Kinase suppressor of Ras 2 (Ksr2) in Mus musculus

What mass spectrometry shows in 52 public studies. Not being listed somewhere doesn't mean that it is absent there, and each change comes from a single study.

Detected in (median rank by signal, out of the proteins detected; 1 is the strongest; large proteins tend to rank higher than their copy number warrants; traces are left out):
- pelvis | rank 2500 of 6100 (1 study)
- primary neurons | rank 3000 of 9200 (1 study)
- brain | rank 2900 of 6700 (16 studies, middle half 2800 to 3600)
- striatum | rank 3200 of 7800 (3 studies, 2000 to 4700)
- prefrontal cortex | rank 2900 of 6200 (3 studies, 2900 to 3700)
- cerebellum | rank 3100 of 6600 (3 studies, 2700 to 4600)
- hippocampus | rank 3100 of 6600 (10 studies, middle half 2500 to 3300)
- heart left ventricle | rank 2600 of 4200 (1 study)
- forearm bone | rank 3300 of 6400 (1 study)
- dentate gyrus | rank 3000 of 4700 (1 study)
- thalamus | rank 4200 of 8800 (1 study)
- cerebral cortex | rank 3800 of 6800 (6 studies, 2100 to 4300)
- femur | rank 3900 of 6200 (1 study)
- nucleus accumbens | rank 3600 of 5400 (1 study)
- MIN6 cells | rank 4600 of 8300 (1 study)
- hippocampal neurons | rank 4400 of 7300 (2 studies, 4300 to 4500)
- hypothalamus | rank 4300 of 6600 (2 studies, 3600 to 4900)
- kidney | rank 5500 of 11000 (1 study)
- pancreatic islets | rank 5300 of 8500 (2 studies, 5100 to 5600)

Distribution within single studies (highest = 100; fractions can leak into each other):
- brain 100, kidney 56, liver 44

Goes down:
- TLR9 ligand added vs none, in wild-type B cells stimulated with anti-IgM and anti-CD40 [splenic CD23+ B cells from mice, purified and stimulated in vitro]: 5.3× (n=4)
- TLR9 ligand added vs none, in Rock1 knockout B cells stimulated with anti-IgM and anti-CD40 [splenic CD23+ B cells from mice, purified and stimulated in vitro]: 3.7× (n=4)
- lysolecithin lesion at 7 dpi vs no injection [corpus callosum of mice]: quantified only in 0 dpi control (n=4)

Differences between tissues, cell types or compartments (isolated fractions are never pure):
- isolated brain endothelial cells vs full brain tissue [Mus musculus]: quantified only in Full brain (n=4)
- kidney vs brain [Mus musculus]: 1.8× lower (n=2)
- liver vs brain [Mus musculus]: 2.3× lower (n=2)

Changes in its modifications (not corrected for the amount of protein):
- S198 phosphorylation (Q3UVC0): high KCl (56 mM, 5 min) vs low KCl (5.6 mM, 5 min) [cultured hippocampal neurons from mouse embryos (DIV21)]: 2.2× lower (n=4)
- S400 phosphorylation (Q3UVC0): TrkC D240A;D242A knock-in vs wild type [cortex of 4-6 week-old mice]: 1.6× higher (n=4)